**Gdap1l1 (Ganglioside-induced differentiation-associated protein 1-like 1), Rattus norvegicus**

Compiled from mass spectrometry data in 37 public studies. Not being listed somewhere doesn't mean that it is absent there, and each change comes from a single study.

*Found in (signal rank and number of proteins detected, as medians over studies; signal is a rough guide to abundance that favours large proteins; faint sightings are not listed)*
cerebellum molecular layer | #650 of 5100 (1 study)
INS-1 cells | #720 of 5000 (1 study)
INS-1E cells | #800 of 6300 (2 studies, 680 to 930)
cerebellar white matter | #750 of 4900 (1 study)
cortical neurons | #680 of 3300 (2 studies, 480 to 880)
nucleus accumbens | #960 of 5900 (2 studies, 720 to 1200)
brain | #740 of 3300 (5 studies, 480 to 980)
neocortex | #770 of 3300 (1 study)
medial amygdala | #930 of 4500 (1 study)
cultured neuronal cells | #1100 of 6300 (1 study)
hippocampus | #970 of 4200 (10 studies, middle half 750 to 1100)
PC12 cells | #1300 of 3700 (2 studies, 1100 to 1400)
frontal cortex | #1700 of 5800 (2 studies, 680 to 2700)
neurointermediate lobe of pituitary | #2000 of 7400 (2 studies, 1800 to 2200)
spinal dorsal horn | #1000 of 1700 (1 study)
medial prefrontal cortex | #1700 of 4500 (1 study)
spinal cord | #2200 of 6700 (2 studies, 1600 to 2900)
cerebral cortex | #1800 of 3900 (1 study)
trigeminal ganglion | #2100 of 4800 (1 study)

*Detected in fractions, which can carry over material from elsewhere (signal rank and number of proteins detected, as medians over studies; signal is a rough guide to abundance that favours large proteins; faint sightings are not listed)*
INS-1E cells, cytoplasm | #480 of 6800 (1 study)
INS-1E cells, nucleus | #720 of 9300 (1 study)
hippocampus, synaptosomes | #380 of 2100 (1 study)
hippocampus, synaptoneurosomes | #660 of 3800 (1 study)
INS-1E cells, membranes | #2300 of 9300 (1 study)

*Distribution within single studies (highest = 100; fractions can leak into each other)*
fractions of INS-1E cells: cytoplasm 100, nucleus 71, whole 49, membranes 11

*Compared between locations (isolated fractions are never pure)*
Rattus norvegicus; brain vs liver: quantified only in brain (n=3)
Rattus norvegicus INS-1E cells; cytoplasm vs total lysate: 1.5× higher (n=3)
Rattus norvegicus INS-1E cells; membrane fraction vs total lysate: 5.4× lower (n=3)